# CELE_F55A11.6 GST C-terminal domain-containing protein in Caenorhabditis elegans

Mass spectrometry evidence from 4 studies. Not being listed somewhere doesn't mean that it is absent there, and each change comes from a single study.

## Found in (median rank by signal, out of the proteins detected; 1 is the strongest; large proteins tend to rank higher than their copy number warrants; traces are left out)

whole organism — #3100 of 4900 (2 studies, 3000 to 3200)
young adult — #3300 of 4900 (1 study)

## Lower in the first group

whole adult C. elegans worms; day 5 vs day 1 of adulthood, wild type: 15-fold (n=4)